# Histone deacetylase (HDAC4), Sus scrofa

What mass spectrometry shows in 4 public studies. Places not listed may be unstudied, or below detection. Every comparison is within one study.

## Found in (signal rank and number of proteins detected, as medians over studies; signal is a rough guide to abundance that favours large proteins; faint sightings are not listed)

• pancreas — rank 1800 of 6000 (1 study)
• liver — rank 3400 of 5600 (1 study)
• right ventricle — rank 3400 of 5000 (1 study)
• pancreatic ductal organoids — rank 5800 of 8300 (1 study)